## Proteins in pooled human cerebrospinal fluid measured by DDA on a timsTOF Pro (rows 1–387 of 775)

Cerebrospinal fluid left over from routine clinical diagnostics was pooled across patients and digested for label-free proteomics. It was run in a multi-laboratory benchmarking study that compared sample preparation and LC-MS workflows for clinical body fluids. This list comes from one workflow, nanoflow LC coupled to a timsTOF Pro with data-dependent acquisition.

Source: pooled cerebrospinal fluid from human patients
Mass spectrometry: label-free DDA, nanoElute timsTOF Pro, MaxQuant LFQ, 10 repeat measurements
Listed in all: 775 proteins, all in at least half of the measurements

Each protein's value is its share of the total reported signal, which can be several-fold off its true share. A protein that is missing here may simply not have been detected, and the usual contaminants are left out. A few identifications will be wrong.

ALB	9.7%
PTGDS	4.1%
SERPINA1	3.6%
TF	3.4%
IGKC	3%
IGLC2/IGLC3/IGLC6	2.8%
APOD	2%
CST3	1.9%
TTR	1.8%
IGHG1	1.7%
C3	1.6%
SERPINA3	1.6%
AFM	1.4%
HPX	1.3%
GC	1.3%
APOA1	1.2%
HP	1.2%
CLU	1.2%
CHGB	1.1%
CHGA	1.1%
ORM1	1%
AGT	1%
IGHG2	1%
IGHG4	0.98%
SPP1	0.98%
APOE	0.94%
C4B	0.87%
DKK3	0.86%
RNASE1	0.81%
A2M	0.75%
IGHG3	0.71%
SPARCL1	0.7%
GSN	0.63%
APOH	0.6%
KNG1	0.59%
APLP1	0.59%
B2M	0.56%
APOA2	0.55%
CNDP1	0.54%
IGFBP6	0.53%
FBLN1	0.53%
EFEMP1	0.51%
CFB	0.51%
SERPINC1	0.49%
ENPP2	0.49%
IGHA1	0.48%
KLK6	0.43%
SERPINF1	0.43%
CP	0.4%
HBB	0.39%
F2	0.38%
APP	0.38%
THY1	0.37%
CNTN1	0.37%
PLG	0.37%
VGF	0.36%
SOD1	0.36%
NPC2	0.35%
CFH	0.35%
TMSB4X	0.34%
CD14	0.34%
CHL1	0.33%
HBA1	0.33%
RBP4	0.32%
VTN	0.32%
SERPING1	0.32%
SPOCK1	0.32%
FN1	0.3%
SEMA3F	0.29%
IGKV3-20	0.29%
APOA4	0.28%
C1QB	0.28%
AHSG	0.27%
SCG5	0.26%
C7	0.26%
KLKB1	0.26%
B4GAT1	0.25%
IGKV2D-30/IGKV2-30	0.25%
IGFBP2	0.25%
FGA	0.25%
SCG2	0.25%
CHI3L1	0.25%
CD59	0.24%
NRCAM	0.24%
A1BG	0.23%
PSAP	0.23%
ORM2	0.22%
CLSTN1	0.22%
PCOLCE	0.22%
NELL2	0.22%
PLCB2	0.22%
HRG	0.21%
BCAN	0.2%
SERPIND1	0.2%
CLEC3B	0.2%
SCG3	0.19%
GALNT2	0.19%
IGFBP7	0.19%
FGG	0.18%
GPX3	0.18%
FGB	0.18%
AMBP	0.18%
FAM3C	0.17%
C1S	0.17%
C1R	0.17%
SERPINF2	0.17%
ITIH4	0.17%
IGLV3-21	0.17%
LY6H	0.17%
CFI	0.16%
APOC3	0.16%
C9	0.16%
TIMP1	0.16%
IGHM	0.16%
PLXNB2	0.16%
PCSK1N	0.15%
LGALS3BP	0.15%
C4A	0.15%
LSAMP	0.15%
PENK	0.15%
PLTP	0.15%
PIK3IP1	0.15%
LRG1	0.15%
SOD3	0.14%
CTSD	0.14%
ITIH2	0.14%
F12	0.14%
IGHV3-74	0.13%
NCAM1	0.13%
PEBP4	0.13%
SERPINA6	0.13%
PEBP1	0.13%
FCGBP	0.12%
GM2A	0.12%
IGF2	0.11%
CD99L2	0.11%
IGKV1-6	0.11%
LYNX1	0.11%
CPE	0.1%
CCN3	0.1%
DAG1	0.1%
IGHV1-18/IGHV1-2	0.1%, found in 8 of 10
SERPINA4	0.099%
PGLYRP2	0.098%
NPTXR	0.096%
COL1A1	0.096%
ADAM22	0.095%
CFD	0.095%
ECM1	0.092%
C8A	0.09%
NCAN	0.089%
AZGP1	0.088%
PKM	0.087%
EPHA4	0.085%
PTPRS	0.085%
PRNP	0.083%
PTPRZ1	0.083%
COL18A1	0.083%
PAM	0.083%
CA1	0.082%
C1QC	0.082%
NPTX1	0.08%
CRTAC1	0.08%
PROS1	0.08%
PON1	0.08%
RTN4R	0.078%
CUTA	0.078%
CDH2	0.077%
NRXN2	0.077%
C2	0.077%
ENDOD1	0.075%
GRN	0.075%
NPDC1	0.075%, found in 9 of 10
LUM	0.073%
OGN	0.072%
APOC1	0.072%
SPARC	0.07%
ATP6AP1	0.07%
NCAM2	0.07%
CSF1R	0.07%
CACNA2D1	0.069%
IGHA2	0.067%
NRXN3	0.066%
CALR	0.065%
NPPC	0.064%
LMAN2	0.064%
IGLV3-1/IGLV3-10	0.063%, found in 9 of 10
PIANP	0.063%
RELN	0.063%
ALDOA	0.061%
MT3	0.061%
RNASET2	0.061%
C6	0.061%
MEGF10	0.06%
ART3	0.059%
IGFBP4	0.059%
CARTPT	0.058%
TGFBI	0.058%
UBC/UBB/RPS27A/…	0.058%
ACTG1	0.057%
CD99	0.057%
SEZ6L	0.057%
NTM	0.057%
JCHAIN	0.056%
MMP2	0.053%
COL6A1	0.053%
C1QA	0.053%
LDHB	0.053%
BTD	0.052%
IGKV1-8/IGKV1-9	0.052%
ITIH1	0.051%
PLXDC2	0.051%
CGREF1	0.051%
FSTL1	0.05%
PI16	0.05%
CD163	0.049%
NRXN1	0.049%
HPR	0.049%
APLP2	0.047%
FETUB	0.046%
NEGR1	0.045%
CTSL	0.045%
BASP1	0.045%
CADM3	0.045%
GOT1	0.045%
MEGF8	0.045%
VSTM2A	0.045%
SEMA7A	0.045%
SIRPA	0.045%
CNTN2	0.044%
NTRK2	0.044%
IGKV2-24/IGKV2D-24	0.044%, found in 9 of 10
PRRT3	0.042%
HABP2	0.042%
SERPINA7	0.041%
SCRG1	0.041%
TGOLN2	0.04%
CADM1	0.039%
CFHR1	0.039%
CD44	0.039%
ATRN	0.039%
C5	0.038%
IL6ST	0.038%
ADAMTS1	0.038%
TIMP2	0.038%
CLSTN3	0.036%
MCAM	0.036%
CANT1	0.036%
IGKV3D-11/IGKV3-11	0.036%
LRRC4B	0.036%
C8G	0.036%
FGFR1	0.035%
ISLR	0.035%
VWF	0.035%
C16orf89	0.035%
DNER	0.034%
MFAP4	0.034%
IGKV4-1	0.034%
GPR37L1	0.033%
HSPG2	0.033%
SEZ6L2	0.033%
QPCT	0.033%
LCAT	0.033%
CTBS	0.033%
NFASC	0.033%
SLITRK1	0.032%
CNTFR	0.032%
OLFML3	0.032%
TPP1	0.032%
SERPINI1	0.032%
SUSD5	0.032%
SEZ6	0.031%
CYCS	0.03%
OMD	0.03%
ALDOC	0.03%
PTN	0.029%
C1RL	0.029%
RNASE4	0.029%
IGLV6-57	0.029%
PTPRN2	0.029%
OPCML	0.028%
TNR	0.028%
ECM2	0.028%
COL1A2	0.027%
TPI1	0.027%
ICOSLG	0.027%
EFEMP2	0.026%
PPIB	0.026%
LRP1	0.026%
SAA4	0.026%
QSOX1	0.026%
PRKCSH	0.026%
CTSZ	0.026%
NICOL1	0.026%
IGHV5-51	0.026%, found in 9 of 10
C1QTNF3	0.026%
FAIM2	0.026%
MAN1A1	0.025%
OMG	0.025%
SELL	0.025%
C8B	0.025%
ADGRL1	0.025%
SPOCK2	0.024%
NRN1	0.024%
WFIKKN2	0.024%
CELSR2	0.024%
SELENBP1	0.024%
CTSB	0.024%
CD55	0.024%
MDH1	0.023%
RGMA	0.023%
INAFM2	0.023%
NUCB1	0.023%
EFNB2	0.023%
IL6R	0.022%
ANG	0.022%
CPQ	0.022%
CSTB	0.022%
RARRES2	0.021%
QDPR	0.021%
NID1	0.021%
SERPINA5	0.021%
VCAM1	0.021%
MT2A/MT1X/MT1G	0.021%
LTBP1	0.021%
CADM4	0.021%
IGLV3-25/IGLV3-27	0.021%
ENO2	0.021%
IGHV3-9/IGHV3-43D	0.02%
TXN	0.02%
CSF1	0.02%
FBLN2	0.02%
GFRA2	0.02%
ARMH4	0.02%
IGLV3-19	0.02%, found in 9 of 10
MASP1	0.019%
NEO1	0.019%
FUCA2	0.019%
F5	0.019%
DCN	0.019%
LDHA	0.019%
FAT2	0.019%
MINPP1	0.019%
EXTL2	0.019%
NPTX2	0.019%
GOLM1	0.019%
PTPRD	0.019%
DDR1	0.019%
ASPH	0.018%, found in 5 of 10
MAN2A2	0.018%
LYZ	0.018%
CD5L	0.018%
BAMBI	0.018%
TMEM132A	0.018%
HSPA5	0.018%
F10	0.017%
PNOC	0.017%
GAPDH	0.017%
MARCKS	0.017%
LCN2	0.017%
RNASE6	0.017%
CNTNAP4	0.017%
PCDHAC2	0.017%
IGHV4-61/IGHV4-59/IGHV4-38-2/…	0.016%
CHRDL1	0.016%
IGHV3-49	0.016%
IGFBP3	0.016%
GNPTG	0.016%
FCGR3A	0.016%
SPINT2	0.016%
VASN	0.016%
VSIG4	0.016%
AGRN	0.016%
CCL14	0.016%
ADGRL3	0.016%
GOLIM4	0.016%
GDA	0.015%
LTBP4	0.015%
CFHR2	0.015%
EPHA7	0.015%
POMGNT1	0.015%
HAVCR2	0.015%, found in 8 of 10
IGFALS	0.015%
L1CAM	0.015%
SPON1	0.015%
TNXB	0.014%
ALCAM	0.014%

Alongside albumin and other proteins filtered from blood, the most abundant proteins include brain-derived ones typical of CSF, such as prostaglandin D synthase, cystatin C, transthyretin, apolipoprotein D and the secretory granule proteins chromogranin A and secretogranin-1. Haemoglobin beta is detected, which may reflect slight blood admixture in the clinical samples. The ten replicates are repeated measurements of a single pooled sample, not of separate individuals.